Title: ZEAMMB73_Zm00001d011125 (Putative USP family protein) in Zea mays [K7V2N6]

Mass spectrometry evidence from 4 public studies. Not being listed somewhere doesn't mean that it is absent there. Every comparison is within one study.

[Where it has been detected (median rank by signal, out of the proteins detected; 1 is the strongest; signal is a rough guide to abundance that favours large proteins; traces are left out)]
- embryo; #680 of 1400 (1 study)
- leaf; #980 of 1700 (1 study)
- root; #1400 of 2200 (1 study)

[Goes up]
- mature embryo vs immature embryo, in mature zygotic embryos of maize Tuxpeño VS-535 vs immature zygotic embryos of maize Tuxpeño VS-535: 2.6x (n=3)
- drought (10 days) vs well-watered, in inbred B73, in RuBisCO-depleted leaf extracts of maize inbred B73: 1.8x (n=3)